Salmo salar RL4A (60S ribosomal protein L4-A)

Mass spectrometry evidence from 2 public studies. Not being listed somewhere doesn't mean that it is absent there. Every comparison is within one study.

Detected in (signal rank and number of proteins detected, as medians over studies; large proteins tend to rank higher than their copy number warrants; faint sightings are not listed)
- pituitary gland  #200 of 9400 (1 study)
- skin mucus  #76 of 860 (1 study)
- telencephalon  #1100 of 9700 (1 study)
- optic tectum  #1900 of 9400 (1 study)
- cerebellum  #2500 of 9300 (1 study)
- medulla oblongata  #5000 of 9100 (1 study)